**Diacylglycerols in pooled human reference plasma (NIST SRM 1950)**

NIST SRM 1950 is a reference plasma pooled from 100 men and women aged 40 to 50, produced as a common material for comparing metabolite measurements. Diacylglycerol species were quantified by liquid chromatography–mass spectrometry. Each species is named by its total carbon number and number of double bonds across both fatty acyl chains.

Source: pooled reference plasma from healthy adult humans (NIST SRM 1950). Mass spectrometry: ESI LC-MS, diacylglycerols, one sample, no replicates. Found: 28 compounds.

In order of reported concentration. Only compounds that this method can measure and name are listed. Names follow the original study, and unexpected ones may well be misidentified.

1. DG 36:3
2. DG 36:4
3. DG 36:2
4. DG 34:1
5. DG 34:2
6. DG 34:0
7. DG 34:3
8. DG 32:0
9. DG 38:5
10. DG 36:1
11. DG 38:6
12. DG 32:1
13. DG 36:0
14. DG 36:5
15. DG 38:4
16. DG 30:0
17. DG 32:2
18. DG 40:7
19. DG 40:6
20. DG 30:1
21. DG 38:3
22. DG 34:4
23. DG 40:4
24. DG 32:3
25. DG 30:2
26. DG 38:0
27. DG 38:2
28. DG 38:1

DG 36:3, 36:4, 36:2 and 34:1 are the leading species. The C36 totals fit pairs of C18 fatty acids, such as oleic with linoleic acid or two linoleic acids, and 34:1 fits palmitic with oleic acid; these are among the most common fatty acids in plasma glycerolipids.